== Protein abundance in whole young adult Caenorhabditis elegans hermaphrodites (wild-type N2) (rows 1–488 of 4885) ==

Whole young adult hermaphrodites of the standard wild-type laboratory strain N2 were lysed in SDS and their total protein digested and measured by label-free mass spectrometry. The animals served as the reference strain in a study of two cooperating E3 ubiquitin ligases, CHN-1 (the worm CHIP) and UFD-2.

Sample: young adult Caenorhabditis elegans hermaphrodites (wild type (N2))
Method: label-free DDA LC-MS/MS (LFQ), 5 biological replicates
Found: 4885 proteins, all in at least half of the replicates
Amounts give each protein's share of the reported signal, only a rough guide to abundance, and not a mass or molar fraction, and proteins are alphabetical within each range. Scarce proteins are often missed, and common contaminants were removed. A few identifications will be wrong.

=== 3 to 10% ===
gene	accession	protein_name
unc-54	P02566	Myosin-4

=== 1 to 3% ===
gene	accession	name
act-3/act-1	P0DM42	Actin-3
lev-11	A0A0K3AWP0	Uncharacterized protein
unc-15	P10567	Paramyosin

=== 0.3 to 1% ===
gene	accession	protein_name
ahcy-1	P27604	Adenosylhomocysteinase
anc-1	Q9N4M4	Nuclear anchorage protein 1
ant-1.1	O45865	Adenine Nucleotide Translocator
atp-1	Q9XXK1	ATP synthase subunit alpha, mitochondrial
atp-2	P46561	ATP synthase subunit beta, mitochondrial
eef-1A.1	P53013	Elongation factor 1-alpha
eef-2	P29691	Elongation factor 2
F46H5.3	Q10454	Probable arginine kinase F46H5.3
far-1	P34382	Fatty-acid and retinol-binding protein 1
far-2	P34383	Fatty-acid and retinol-binding protein 2
gdh-1	Q23621	Glutamate dehydrogenase
gpd-2	P17329	Glyceraldehyde-3-phosphate dehydrogenase 2
hsp-1	P09446	Heat shock protein hsp-1
hsp-60	P50140	Chaperonin homolog Hsp-60, mitochondrial
hsp-90	Q18688	Heat shock protein 90
icl-1	Q10663	Bifunctional glyoxylate cycle protein
ifb-1	Q19289	Intermediate filament protein ifb-1
ifb-2	Q19286	Intermediate filament protein ifb-2
lec-1	O45904	Galectin
mlc-3	P53014	Myosin, essential light chain
myo-1	P02567	Myosin-1
myo-2	P12845	Myosin-2
myo-3	P12844	Myosin-3
npa-1	G5EF32	Nematode polyprotein allergen related, post-translationnally cleaved, the diverse 14.5 kDa cleavage products bind lipids and retinol (164.6 kD) (Npa-1)
pdi-2	Q17770	Protein disulfide-isomerase 2
pud-2.1	G5EBF3	Protein Up-regulated in Daf-2(Gf)
rpl-17	Q9BL19	Large ribosomal subunit protein uL22
rpl-3	P50880	Large ribosomal subunit protein uL3
rpl-4	O02056	Large ribosomal subunit protein uL4
rpl-5	P49405	Large ribosomal subunit protein uL18
rpl-7	O01802	Large ribosomal subunit protein uL30
rpl-7A	Q966C6	Large ribosomal subunit protein eL8
rplp-0	Q93572	Large ribosomal subunit protein uL10
rps-16	Q22054	Small ribosomal subunit protein uS9
rps-4	Q9N3X2	Small ribosomal subunit protein eS4
rps-9	Q20228	Small ribosomal subunit protein uS4
spc-1	G4S034	SPeCtrin
tbb-2	P52275	Tubulin beta-2 chain
vha-13	Q9XW92	V-type proton ATPase catalytic subunit A

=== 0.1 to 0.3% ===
gene	accession	description
acaa-2	O45552	ACetyl-CoA Acyltransferase 2 homolog
acdh-1	H2KZG6	Acyl CoA DeHydrogenase
acer-1	Q18599	AcetylCoA_hyd_C domain-containing protein
aco-1	Q23500	Cytoplasmic aconitate hydratase
aco-2	P34455	Probable aconitate hydratase, mitochondrial
act-5	O45815	Actin
adh-1	Q17334	Alcohol dehydrogenase 1
aldo-2	P46563	Fructose-bisphosphate aldolase 2
alh-1	Q20780	Aldedh domain-containing protein
alh-8	P52713	Probable methylmalonate-semialdehyde/malonate-semialdehyde dehydrogenase [acylating], mitochondrial
asb-2	Q19126	ATP synthase F(0) complex subunit B2, mitochondrial
asg-2	Q18803	Probable ATP synthase subunit g 2, mitochondrial
asp-1	G5EEI4	Aspartic protease 1
atn-1	Q23158	Alpha-actinin, sarcomeric
atp-5	Q17763	ATP synthase subunit
C28H8.3	Q09475	Uncharacterized helicase C28H8.3
cct-5	P47209	T-complex protein 1 subunit epsilon
cct-8	Q9N358	T-complex protein 1 subunit theta
CELE_T02H6.11	Q9N5E4	Cytochrome b-c1 complex subunit 7
CELE_W08E12.7	Q9N5B3	Peptidase_M24 domain-containing protein
CELE_W10C8.5	O45011	arginine kinase
CELE_Y37E3.8	Q9BKU5	Ribosomal_L18e/L15P domain-containing protein
CELE_Y39B6A.1	Q9NES7	Histidine-rich glycoprotein-like
chc-1	P34574	Probable clathrin heavy chain 1
cpn-3	O01542	Calponin-homology (CH) domain-containing protein
cpr-4	P43508	Cathepsin B-like cysteine proteinase 4
crt-1	P27798	Calreticulin
cts-1	P34575	Probable citrate synthase, mitochondrial
ctsa-1.1	P52717	Serine carboxypeptidase ctsa-1.1
cyc-2.1	P19974	Cytochrome c 2.1
dct-16	Q9XX57	DAF-16/FOXO Controlled, germline Tumor affecting
dkc-1	O17919	Putative H/ACA ribonucleoprotein complex subunit 4
eat-6	P90735	Sodium/potassium-transporting ATPase subunit alpha
ech-1.2	Q9BIC3	Enoyl-CoA Hydratase
ech-6	P34559	Probable enoyl-CoA hydratase, mitochondrial
eef-1B.2	Q9U2H9	Probable elongation factor 1-beta/1-delta 2
eef-1G	P54412	Probable elongation factor 1-gamma
egl-45	P34339	Eukaryotic translation initiation factor 3 subunit A
eif-3.B	Q9XWI6	Eukaryotic translation initiation factor 3 subunit B
enol-1	Q27527	Enolase
enpl-1	Q22235	Endoplasmin homolog
epi-1	Q21313	Laminin-like protein epi-1
erm-1	G5EBK3	ERM-1A (FERM domain-containing protein)
exc-15	Q22352	Aldo_ket_red domain-containing protein
F01G4.6	P40614	Phosphate carrier protein, mitochondrial
fasn-1	P91871	Carrier domain-containing protein
fln-1	D0IMZ5	Calponin-homology (CH) domain-containing protein
ftn-2	Q9TYS3	Ferritin (EC 1.16.3.1)
fum-1	O17214	Probable fumarate hydratase, mitochondrial
gcn-1	B3CJ34	TOG domain-containing protein
gdi-1	G5EBR1	Rab GDP dissociation inhibitor
gldc-1	Q21962	Glycine cleavage system P protein (EC 1.4.4.2)
gst-7	P91253	Probable glutathione S-transferase 7
gta-1	Q21217	Probable 4-aminobutyrate aminotransferase, mitochondrial
hach-1	Q8MNT7	3-hydroxyisobutyryl-CoA hydrolase, mitochondrial (EC 3.1.2.4) (3-hydroxyisobutyryl-coenzyme A hydrolase)
his-1	P62784	Histone H4
his-2	P08898	Histone H3
his-3	P09588	Histone H2A
his-48	Q27876	Probable histone H2B 4
hmg-1.1	G5EFV4	HMG box domain-containing protein (High mobility group protein 1.1)
hsp-110	Q05036	Heat shock protein 110
hsp-3	P27420	Heat shock 70 kDa protein C
hsp-6	P11141	Heat shock protein hsp-6
idh-1	Q21032	Isocitrate dehydrogenase
ifa-1	P90901	Intermediate filament protein ifa-1
ifc-1	O45168	Intermediate filament protein ifc-1
ifc-2	Q21067	Intermediate filament protein ifc-2
iff-2	Q20751	Eukaryotic translation initiation factor 5A-2
inf-1	P27639	Eukaryotic initiation factor 4A
irg-7	A0A131MBU3	Protein irg-7
ketn-1	V6CLP5	Kettin homolog
lbp-6	O01812	Fatty acid-binding protein homolog 6
lec-2	Q20684	Galectin
let-805	Q9UB28	Myotactin form B
lfi-1	H2L0I2	Lin-5 (Five) Interacting protein
lmn-1	Q21443	Lamin-1
mdh-1	Q9UAV5	Malate dehydrogenase, cytoplasmic
mel-32	P50432	Serine hydroxymethyltransferase
mlc-2	P19626	Myosin regulatory light chain 2
mthf-1	Q17693	Probable methylenetetrahydrofolate reductase (NADPH)
mua-6	O02365	Intermediate filament protein ifa-2
mup-2	Q27371	Troponin T
myo-5	Q21000	MYOsin heavy chain structural genes
ndk-1	Q93576	Nucleoside diphosphate kinase (EC 2.7.4.6)
nep-17	O45569	NEPrilysin metallopeptidase family
nex-1	G5EEA8	Annexin
nmy-1	Q20641	Non-muscle MYosin
nol-56	Q21276	Nucleolar protein 56
nol-58	O45012	Nop domain-containing protein
ogdh-1	O61199	2-oxoglutarate dehydrogenase, mitochondrial
ola-1	P91917	Obg-like ATPase 1
paa-1	Q09543	Probable serine/threonine-protein phosphatase PP2A regulatory subunit
pab-1	Q9U302	Polyadenylate-binding protein (PABP)
par-5	P41932	14-3-3-like protein 1
pars-1	Q22620	Prolyl Amino-acyl tRNA Synthetase
pat-10	G5EF37	Paralysed Arrest at Two-fold (Troponin C)
pcca-1	Q19842	Propionyl-CoA carboxylase alpha chain, mitochondrial
pck-1	O44906	PEPCK_GTP domain-containing protein
pck-2	O02286	Phosphoenolypyruvate CarboxyKinase
pdi-3	G5ED07	Protein disulfide-isomerase (EC 5.3.4.1)
pmt-2	Q22993	Phosphoethanolamine N-methyltransferase 2
prdx-2	A0A0K3AUJ9	Peroxiredoxin prdx-2
prmt-1	Q9U2X0	Protein arginine N-methyltransferase 1
pyc-1	O17732	Pyruvate carboxylase 1
pygl-1	Q86NC1	Alpha-1,4 glucan phosphorylase (EC 2.4.1.1)
rack-1	Q21215	Small ribosomal subunit protein RACK1
rpl-10a	Q9N4I4	Large ribosomal subunit protein uL1
rpl-10L	Q09533	Large ribosomal subunit protein uL16
rpl-11.2	Q19162	Large ribosomal subunit protein uL5B
rpl-12	P61866	Large ribosomal subunit protein uL11
rpl-13	P91128	Large ribosomal subunit protein eL13
rpl-13A	Q27389	Large ribosomal subunit protein uL13
rpl-14	Q9XVE9	Ribosomal_L14e domain-containing protein
rpl-15	P91374	Large ribosomal subunit protein eL15
rpl-18	O45946	Large ribosomal subunit protein eL18
rpl-18A	O44480	Large ribosomal subunit protein eL20
rpl-19	O02639	Large ribosomal subunit protein eL19
rpl-21	P34334	Large ribosomal subunit protein eL21
rpl-22	P52819	Large ribosomal subunit protein eL22
rpl-24	O01868	Large ribosomal subunit protein eL24
rpl-26	Q19869	Large ribosomal subunit protein uL24
rpl-27	P91914	Large ribosomal subunit protein eL27
rpl-30	Q9XWS4	Ribosomal_L7Ae domain-containing protein
rpl-31	Q9U332	Large ribosomal subunit protein eL31
rpl-32	Q22716	Ribosomal Protein, Large subunit
rpl-35	P34662	Large ribosomal subunit protein uL29
rpl-35A	P49180	Large ribosomal subunit protein eL33
rpl-36	P49181	Large ribosomal subunit protein eL36
rpl-37A	Q9U2A8	Large ribosomal subunit protein eL43
rpl-6	P47991	Large ribosomal subunit protein eL6
rpl-8	Q9XVF7	Large ribosomal subunit protein uL2
rpl-9	Q95Y90	Large ribosomal subunit protein uL6
rps-0	P46769	Small ribosomal subunit protein uS2
rps-10	O01869	S10_plectin domain-containing protein
rps-11	Q20206	Ribosomal_S17_N domain-containing protein
rps-15	Q9XVP0	Small ribosomal subunit protein uS19
rps-17	O01692	Small ribosomal subunit protein eS17
rps-18	O18240	Ribosomal Protein, Small subunit
rps-2	P51403	Small ribosomal subunit protein uS5
rps-20	Q8WQA8	Ribosomal_S10 domain-containing protein
rps-22	O17218	Ribosomal Protein, Small subunit
rps-3	P48152	Small ribosomal subunit protein uS3
rps-3A	P48154	Small ribosomal subunit protein eS1
rps-5	P49041	Small ribosomal subunit protein uS7
rps-6	Q9NEN6	Small ribosomal subunit protein eS6
rps-7	Q23312	Small ribosomal subunit protein eS7
rps-8	P48156	Small ribosomal subunit protein eS8
sams-1	O17680	Probable S-adenosylmethionine synthase 1
sca-1	Q9XU13	Calcium-transporting ATPase (EC 7.2.2.10)
tba-2	P34690	Tubulin alpha-2 chain
tct-1	Q93573	Translationally-controlled tumor protein homolog
tkt-1	O17759	Transket_pyr domain-containing protein
tpi-1	Q10657	Triosephosphate isomerase
tsn-1	Q19328	Staphylococcal nuclease domain-containing protein (EC 3.1.31.1)
uba-1	Q3S1J5	UBA_e1_C domain-containing protein
ubq-2/ubq-1	P49632	Ubiquitin-ribosomal protein eL40 fusion protein
ucr-1	P98080	Cytochrome b-c1 complex subunit 1, mitochondrial
unc-22	Q23551	Twitchin
unc-27	Q9GYF1	Troponin I 2
unc-52	Q06561	Basement membrane proteoglycan
unc-70	G5EG85	Spectrin beta chain
unc-89	O01761	Muscle M-line assembly protein unc-89
vab-10	G5ECP9	GAR domain-containing protein
vdac-1	Q21752	Probable voltage-dependent anion-selective channel
vgln-1	Q17832	ViGiLN homolog
vha-11	Q9XXU9	V-type proton ATPase subunit C
vha-12	Q19626	V-type proton ATPase subunit B 1
vha-15	Q22494	Probable V-type proton ATPase subunit H 2
vha-8	Q95X44	V-type proton ATPase subunit E
vit-2	P05690	Vitellogenin-2
vit-6	P18948	Vitellogenin-6

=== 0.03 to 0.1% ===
gene	accession	name
aagr-4	O17352	Gal_mutarotas_2 domain-containing protein
aars-2	O01541	Alanine--tRNA ligase, cytoplasmic
aass-1	O44503	AminoAdipate-Semialdehyde Synthase homolog
abcf-2	G5EFG4	ABC transporter, class F
AC3.5	Q17405	Aminopeptidase-like protein AC3.5
acbp-1	O01805	Acyl-CoA-binding protein homolog 1
acdh-12	Q19057	Acyl CoA DeHydrogenase
acp-6	Q9GUF2	ACid Phosphatase family
adah-1	Q86NI2	A_deaminase domain-containing protein
adk-1	Q93934	PfkB domain-containing protein
ads-1	O45218	Alkyldihydroxyacetonephosphate synthase
aldo-1	P54216	Fructose-bisphosphate aldolase 1
alh-13	P54889	Probable delta-1-pyrroline-5-carboxylate synthase
alh-3	G5ECV9	10-formyltetrahydrofolate dehydrogenase (EC 1.5.1.6)
alh-9	P46562	Putative aldehyde dehydrogenase family 7 member A1 homolog
ampd-1	H2KZ18	AMP deaminase (EC 3.5.4.6)
apy-1	Q19202	Apyrase apy-1
ard-1	Q19102	Alcohol/Ribitol Dehydrogenase family
arf-1	Q10943	ADP-ribosylation factor 1-like 2
arf-3	G5EFK4	ADP-Ribosylation Factor related (ADP-ribosylation factor related (20.5 kD) (Arf-3))
asp-3	P55956	Aspartic protease 3
atad-3	Q20748	ATPase family AAA domain-containing protein 3
atp-3	P91283	ATP synthase subunit
atp-4	O16517	ATP synthase subunit
B0334.3	Q17474	2-hydroxyacyl-CoA lyase
bckd-1A	O45924	2-oxoisovalerate dehydrogenase subunit alpha, mitochondrial
C05C10.3	Q09450	Probable succinyl-CoA:3-ketoacid coenzyme A transferase, mitochondrial
C05D11.1	P48053	Uncharacterized protein C05D11.1
C07D8.6	P91020	Aldo_ket_red domain-containing protein
C14B9.2	P34329	Probable protein disulfide-isomerase A4
C29F7.2	O17621	CHK domain-containing protein
C32F10.8	O01685	Aminotran_1_2 domain-containing protein
C34B2.8	O44955	NADH dehydrogenase [ubiquinone] 1 alpha subcomplex subunit 13
C34E7.4	G5ECE7	GM2 Activator Protein family member
C35B1.5	O45060	Thioredoxin domain-containing protein
C42D4.1	Q18577	DUF148 domain-containing protein
calu-1	G5EBH7	CALUmenin (Calcium-binding protein) homolog (Calumenin-like protein)
cand-1	G5ED41	Cullin-associated NEDD8-dissociated protein 1
cct-2	P47207	T-complex protein 1 subunit beta
cct-3	Q9N4J8	T-complex protein 1 subunit gamma
cct-4	P47208	T-complex protein 1 subunit delta
cct-6	P46550	T-complex protein 1 subunit zeta
cct-7	Q9TZS5	T-complex protein 1 subunit eta (TCP-1-eta) (CCT-eta)
cdc-48.2	P54812	Transitional endoplasmic reticulum ATPase homolog 2
CELE_E01G4.6	G5EDV0	CPG4 domain-containing protein
CELE_F23C8.5	Q9TXI4	Electron transfer flavoprotein subunit beta (Beta-ETF)
CELE_F28B4.3	Q19853	C-type LECtin
CELE_F33D11.10	Q9BL61	RNA helicase
CELE_F44E5.1	Q9XU97	ATP synthase subunit e, mitochondrial
CELE_F44E7.4	Q8IA89	Insulin-degrading enzyme
CELE_F46H5.7	H2L048	AMPK1_CBM domain-containing protein
CELE_F54D5.12	G5EE46	FAD-binding PCMH-type domain-containing protein
CELE_F59C6.5	Q93831	NADH dehydrogenase [ubiquinone] 1 beta subcomplex subunit 10
CELE_K08E3.5	Q9XUS6	UTP--glucose-1-phosphate uridylyltransferase (EC 2.7.7.9)
CELE_K12C11.1	O44995	AMP_N domain-containing protein
CELE_R06C1.4	O62337	RRM domain-containing protein
CELE_T08G11.1	Q94010	Vacuolar protein sorting-associated protein 13
CELE_T14G8.3	Q22515	Hypoxia up-regulated protein 1
CELE_T19B10.2	Q22562	DUF19 domain-containing protein
CELE_T21H3.1	H2KZV5	Lipase_3 domain-containing protein
CELE_T25C12.3	G5ECR0	C-type LECtin
CELE_Y16B4A.2	K8ESM2	Carboxypeptidase (EC 3.4.16.-)
CELE_Y37E3.17	H2L0N9	Dimethylglycine dehydrogenase, mitochondrial
CELE_Y39G8B.1	Q9NAI5	Aldo_ket_red domain-containing protein
CELE_Y47G6A.15	Q65XX4	DUF148 domain-containing protein
CELE_Y69A2AR.18	Q95XJ0	F-ATPase gamma subunit
CELE_ZK6.11	Q6EZG8	CUB_2 domain-containing protein
cgh-1	Q95YF3	ATP-dependent RNA helicase cgh-1
cif-1	Q94261	COP9/Signalosome and eIF3 complex-shared subunit 1
clec-63	O45444	C-type LECtin
clu-1	P34466	Clustered mitochondria protein homolog
cmd-1	O16305	Calmodulin
copa-1	Q9N4H7	Coatomer subunit alpha
copb-1	Q9TYL9	Coatomer subunit beta (Beta-coat protein)
copb-2	Q20168	Probable coatomer subunit beta'
copg-1	Q22498	Probable coatomer subunit gamma
cox-5A	P55954	Cytochrome c oxidase subunit 5A, mitochondrial
cpl-1	O45734	Cathepsin L-like
cpr-1	P25807	Gut-specific cysteine proteinase
cpr-6	P43510	Cathepsin B-like cysteine proteinase 6
cri-3	Q21018	Conserved regulator of innate immunity protein 3
csq-1	Q20203	Calsequestrin
ctl-2	Q27487	Peroxisomal catalase 1
ctsa-2	Q94269	Carboxypeptidase (EC 3.4.16.-)
cyc-1	Q18853	Cytochrome c domain-containing protein
cyn-5	P52013	Peptidyl-prolyl cis-trans isomerase 5
cyn-7	P52015	Peptidyl-prolyl cis-trans isomerase 7
cysl-2	O45679	Bifunctional L-3-cyanoalanine synthase/cysteine synthase
ddx-17	Q9XUW5	DEAD boX helicase homolog
deb-1	P19826	Vinculin
dhc-1	Q19020	Dynein heavy chain, cytoplasmic
dhs-28	Q21481	SCP2 domain-containing protein
dim-1	Q18066	Disorganized muscle protein 1
dlc-1	Q22799	Dynein light chain 1, cytoplasmic
dld-1	O17953	Dihydrolipoyl dehydrogenase, mitochondrial
dnpp-1	Q19087	Aspartyl aminopeptidase
dpt-1	Q9U3K7	Dipeptidyl peptidase 3 (EC 3.4.14.4) (Dipeptidyl aminopeptidase III) (Dipeptidyl peptidase III)
dpyd-1	Q18164	Dihydropyrimidine dehydrogenase [NADP(+)]
dyn-1	P39055	Dynamin
ears-1	Q23315	Glutamyl(E) Amino-acyl tRNA Synthetase
eif-2alpha	Q9BKU3	S1 motif domain-containing protein
eif-3.C	O02328	Eukaryotic translation initiation factor 3 subunit C
erfa-3	O45622	Tr-type G domain-containing protein
F09B12.3	O62146	Putative phospholipase B-like 2
F37C4.5	O44400	Protein F37C4.5
fbp-1	G5EBJ7	FBPase domain-containing protein (Fructose-1,6-bisphosphatase) (EC 3.1.3.11)
fkb-5	P91180	Peptidylprolyl isomerase (EC 5.2.1.8)
fkb-6	O45418	Peptidylprolyl isomerase (EC 5.2.1.8)
ftt-2	Q20655	14-3-3-like protein 2
gars-1	Q10039	Glycine--tRNA ligase
gas-1	Q93873	Probable NADH dehydrogenase [ubiquinone] iron-sulfur protein 2, mitochondrial
gfi-1	Q94246	GEI-4 (Four) Interacting protein
gln-3	Q2HQL4	Gln-synt_C domain-containing protein
glp-4	Q9U1Q4	Valine--tRNA ligase
gmpr-1	O16294	GMP reductase
got-1.2	Q22067	Aspartate aminotransferase, cytoplasmic
got-2.2	Q17994	Aspartate aminotransferase (EC 2.6.1.1)
gpdh-2	P34517	Probable glycerol-3-phosphate dehydrogenase 2
gpdh-3	P90795	Probable glycerol-3-phosphate dehydrogenase, mitochondrial
gpi-1	Q9U1Q2	Glucose-6-phosphate isomerase (EC 5.3.1.9)
gsr-1	Q93379	Glutathione reductase, mitochondrial
gst-1	P10299	Glutathione S-transferase P
gst-10	Q9N4X8	Glutathione S-transferase P 10
gst-27	Q9NAB3	Glutathione S-Transferase
gst-36	Q09607	Probable glutathione S-transferase gst-36
gst-5	Q09596	Probable glutathione S-transferase 5
gsy-1	Q9U2D9	Glycogen [starch] synthase
gtbp-1	Q21351	Ras GTPase-activating protein-binding protein gtbp-1
hel-1	Q18212	Spliceosome RNA helicase DDX39B homolog
hpd-1	Q22633	4-hydroxyphenylpyruvate dioxygenase
hphd-1	Q9U2M4	Hydroxyacid-oxoacid transhydrogenase, mitochondrial
hrpr-1	Q9NLD1	Heterogeneous nuclear RibonucleoProtein (HnRNP) R homolog
hum-1	Q19901	Heavy chain, Unconventional Myosin
iars-1	Q21926	Isoleucine--tRNA ligase, cytoplasmic
icd-1	Q18885	Transcription factor BTF3 homolog
icd-2	Q86S66	Nascent polypeptide-associated complex subunit alpha
idha-1	Q93714	Probable isocitrate dehydrogenase [NAD] subunit alpha, mitochondrial
idhg-1	Q20049	Isocitrate dehydrogenase
ifa-4	P90900	Intermediate filament protein ifa-4
ifd-1	Q86DC6	Intermediate filament protein ifd-1
ifd-2	Q19782	Intermediate filament protein ifd-2
iffb-1	G5EGT7	Eukaryotic translation initiation factor eIF5B (Tr-type G domain-containing protein)
ifp-1	Q09501	Intermediate filament protein ifp-1
ilys-5	A0A0K3AYJ1	Invertebrate LYSozyme
imb-3	Q9N5V3	Importin N-terminal domain-containing protein
immt-1	Q22505	MICOS complex subunit MIC60-1
ipgm-1	G5EFZ1	2,3-bisphosphoglycerate-independent phosphoglycerate mutase
itr-1	Q9Y0A1	Inositol 1,4,5-trisphosphate receptor itr-1
ivd-1	G5EEH6	Isovaleryl-CoA dehydrogenase
K12H4.7	P34528	Putative serine protease K12H4.7
kars-1	Q22099	Lysine--tRNA ligase
kat-1	Q22100	Acetyl-CoA acetyltransferase homolog, mitochondrial
kin-2	P30625	cAMP-dependent protein kinase regulatory subunit
kin-3	P18334	Casein kinase II subunit alpha
laf-1	D0PV95	ATP-dependent RNA helicase laf-1
lam-1	O44565	LAMinin related. See also lmb
lap-2	Q27245	Putative aminopeptidase W07G4.4
lars-1	Q09996	Leucine--tRNA ligase
lbp-2	Q20224	Fatty acid-binding protein homolog 2
lbp-9	Q965W1	Fatty acid-binding protein homolog 9
ldh-1	Q27888	L-lactate dehydrogenase
lea-1	H2FLK8	Ce-LEA (Plant Late Embryo Abundant (LEA) related)
lec-10	G5EBV4	Galectin
lec-3	Q09581	32 kDa beta-galactoside-binding lectin lec-3
lec-4	Q18625	Galectin
lec-5	G5EFI4	Galectin
let-754	P34346	Adenylate kinase
let-767	Q09517	Very-long-chain 3-oxooacyl-coA reductase let-767
lys-4	Q20964	LYSozyme
mai-2	O44441	ATPase inhibitor mai-2, mitochondrial
mccc-2	P34385	Probable methylcrotonoyl-CoA carboxylase beta chain, mitochondrial
mdh-2	O02640	Malate dehydrogenase, mitochondrial
mig-6	O76840	Papilin
mlc-1	P19625	Myosin regulatory light chain 1
msp-55	Q17856	Major sperm protein 55/57
msra-1	O02089	PMSR domain-containing protein
nap-1	Q19007	Nucleosome Assembly Protein
nars-1	Q19722	Asparagine--tRNA ligase, cytoplasmic
nasp-2	O17687	SHNi-TPR domain-containing protein
nduf-5	Q9N3D9	NADH Ubiquinone oxidoreductase Fe-S protein
nduf-9	Q9N3H3	NAD(P)-bd_dom domain-containing protein
npp-9	Q21021	Nuclear Pore complex Protein
nra-4	H2KYE0	Nicotinic receptor-associated protein 4
nsun-1	Q9TYV5	26S rRNA (cytosine-C(5))-methyltransferase nsun-1
nucl-1	O45181	Nucleolin homolog 1
nuo-1	Q17880	NADH dehydrogenase [ubiquinone] flavoprotein 1, mitochondrial (EC 1.6.99.3) (EC 7.1.1.2)
nuo-4	Q21233	NADH dehydrogenase [ubiquinone] 1 alpha subcomplex subunit 10, mitochondrial
nuo-5	Q9N4Y8	NADH Ubiquinone Oxidoreductase
oatr-1	Q18040	Probable ornithine aminotransferase, mitochondrial
ostb-1	P45971	Dolichyl-diphosphooligosaccharide--protein glycosyltransferase 48 kDa subunit
pam-1	Q4TT88	Puromycin-sensitive aminopeptidase
pccb-1	Q8WQF1	Propionyl Coenzyme A Carboxylase Beta subunit
pcp-3	O02252	Prolyl Carboxy Peptidase like
pdha-1	P52899	Probable pyruvate dehydrogenase E1 component subunit alpha, mitochondrial
pdi-1	Q17967	Protein disulfide-isomerase 1
pfk-1.1	Q9TZL8	ATP-dependent 6-phosphofructokinase 1
pgk-1	P91427	Probable phosphoglycerate kinase
phb-1	Q9BKU4	Mitochondrial prohibitin complex protein 1
phb-2	P50093	Mitochondrial prohibitin complex protein 2
plp-1	Q94230	Transcriptional activator plp-1
prp-8	P34369	Pre-mRNA-splicing factor 8 homolog
pud-1.2	G5EET8	PUD1_2 domain-containing protein
puf-12	Q09622	Pumilio domain-containing protein 12
pyk-1	Q3S1I8	Pyruvate kinase (EC 2.7.1.40)
pyp-1	Q18680	Inorganic pyrophosphatase 1
pyr-1	Q18990	Multifunctional protein pyr-1
qars-1	O62431	Probable glutamine--tRNA ligase
R53.4	Q22021	Putative ATP synthase subunit f, mitochondrial
ran-1	O17915	GTP-binding nuclear protein ran-1
rars-1	Q19825	Probable arginine--tRNA ligase, cytoplasmic
rbm-3.2	O45713	RRM domain-containing protein
ribo-1	Q9GZH4	Dolichyl-diphosphooligosaccharide--protein glycosyltransferase subunit 1
rmd-2	B2D6P1	TPR_REGION domain-containing protein
rme-1	Q9N5B7	Receptor Mediated Endocytosis
rop-1	Q27274	RNA-binding protein RO60
rpl-11.1	Q94300	Large ribosomal subunit protein uL5A
rpl-23	P48158	Large ribosomal subunit protein uL14
rpl-23A.1	P48162	Large ribosomal subunit protein uL23A
rpl-23A.2	Q20647	Large ribosomal subunit protein uL23B
rpl-34	A3QMC5	Ribosomal Protein, Large subunit
rpl-36A	P48166	Large ribosomal subunit protein eL42
rpl-37.2	P49622	Large ribosomal subunit protein eL37
rplp-1	P91913	Large ribosomal subunit protein P1
rpn-1	Q9GZH5	26S proteasome non-ATPase regulatory subunit 2
rpn-2	Q18115	26S proteasome non-ATPase regulatory subunit 1
rpn-5	Q19324	PCI domain-containing protein
rpn-6.1	Q20938	Probable 26S proteasome regulatory subunit rpn-6.1
rpn-7	Q20585	26S proteasome non-ATPase regulatory subunit 6
rpn-9	Q22253	PCI domain-containing protein
rps-13	P51404	Small ribosomal subunit protein uS15
rps-14	P48150	Small ribosomal subunit protein uS11
rps-19	O18650	Small ribosomal subunit protein eS19
rps-23	Q19877	Small ribosomal subunit protein uS12
rps-25	P52821	Small ribosomal subunit protein eS25
rps-26	O45499	Small ribosomal subunit protein eS26
rps-27	Q9TXP0	Small ribosomal subunit protein eS27
rps-28	Q95Y04	Small ribosomal subunit protein eS28
rps-29	P90983	Ribosomal Protein, Small subunit
rpt-3	P46502	Probable 26S proteasome regulatory subunit 6B
rpt-4	O17071	Probable 26S proteasome regulatory subunit 10B
rpt-5	O76371	26S protease regulatory subunit 6A
rsp-1	Q23121	Probable splicing factor, arginine/serine-rich 1
rsp-3	Q9NEW6	Probable splicing factor, arginine/serine-rich 3
sams-3	P50305	Probable S-adenosylmethionine synthase 3
sars-1	Q18678	Probable serine--tRNA ligase, cytoplasmic
sdha-1	Q09508	Succinate dehydrogenase [ubiquinone] flavoprotein subunit, mitochondrial
sdhb-1	Q09545	Succinate dehydrogenase [ubiquinone] iron-sulfur subunit, mitochondrial
sma-1	G5EBH3	Beta chain spectrin homolog Sma1 (SMAll)
smo-1	P55853	Small ubiquitin-related modifier
snrp-200	Q9U2G0	U5 small nuclear ribonucleoprotein 200 kDa helicase
spl-1	Q9Y194	Sphingosine-1-phosphate lyase
ssb-1	O01806	Sjogren Syndrome antigen B homolog
sti-1	O16259	Stress-induced-phosphoprotein 1
suca-1	P53588	Succinate--CoA ligase [ADP-forming] subunit beta, mitochondrial
T25B9.9	Q17761	6-phosphogluconate dehydrogenase, decarboxylating
tald-1	Q966C7	Transaldolase (EC 2.2.1.2)
tars-1	P52709	Threonine--tRNA ligase, cytoplasmic
tln-1	G5EGK1	I/LWEQ domain-containing protein
tnt-2	Q7Z072	TropoNin T
ttr-15	Q22288	Transthyretin-like protein 15
ttr-16	P55955	Transthyretin-like protein 16
tufm-1	G5ECM6	Elongation factor Tu homologue (Tr-type G domain-containing protein)
ucr-2.1	G5ED31	Ubiquinol-Cytochrome c oxidoReductase complex
uggt-1	Q9GPA0	UDP-Glucose Glycoprotein glucosylTransferase
ugt-62	Q21603	UDP-glucuronosyltransferase (EC 2.4.1.17)
unc-44	Q17490	AO49 ankyrin
unc-60	Q07749	Actin-depolymerizing factor 2, isoform c
vha-10	P91303	Probable V-type proton ATPase subunit G
vha-14	P34462	V-type proton ATPase subunit D
vha-16	Q95YD5	V-type proton ATPase subunit
vha-6	G5EGP4	V-type proton ATPase 116 kDa subunit a 3
xdh-1	O17892	Xanthine DeHydrogenase homolog
Y54F10AM.8	Q9BL07	Putative phospholipase B-like 3
ZK1073.1	O02485	Uncharacterized protein ZK1073.1

Body-wall muscle proteins lead the list, with myosin heavy chain UNC-54, paramyosin and actin followed by translation elongation factors and ribosomal proteins. The lipid-binding proteins FAR-1 and FAR-2, the nematode polyprotein allergen NPA-1 and adenosylhomocysteinase AHCY-1 are also among the most abundant. The pharyngeal myosins MYO-1 and MYO-2 rank near the body-wall isoform MYO-3, reflecting the whole-animal material.